Rassf3, Ras association domain-containing protein 3 in Mus musculus

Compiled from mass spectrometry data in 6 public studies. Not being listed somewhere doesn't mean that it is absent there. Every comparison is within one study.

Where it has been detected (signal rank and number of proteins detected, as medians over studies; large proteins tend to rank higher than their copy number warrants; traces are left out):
• bone marrow neutrophils	rank 1100 of 4200 (1 study)
• soleus muscle	rank 2500 of 4800 (1 study)
• B cells	rank 3800 of 7500 (1 study)

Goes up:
• Myc knockout vs control, in splenic follicular B cells from mice, sorted and activated in culture with anti-IgM and IL-4 for 24 h: 1.5x (n=3)
• anti-IgM + anti-CD40 + IL-4 (40 h) vs naive, in B cells purified from lymph nodes of adult C57BL/6 mice: 6.3x (n=3)

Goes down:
• anti-IgM + anti-CD40 (40 h) vs naive, in B cells purified from lymph nodes of adult C57BL/6 mice: quantified only in naive (n=3)
• wild-type C. rodentium-attached cells (6 dpi) vs uninfected, in EpCAM+ colonic epithelial cells sorted from distal colon of C57BL/6 mice: 1.8x (n=3)
• CRM12 C. rodentium-attached cells (6 dpi) vs uninfected, in EpCAM+ colonic epithelial cells sorted from distal colon of C57BL/6 mice: 1.7x (n=3)
• Ndufs4 knockout vs non-targeting control, in allograft tumors of mouse melanoma cells grown in C57BL/6 mice: 1.5x (n=4)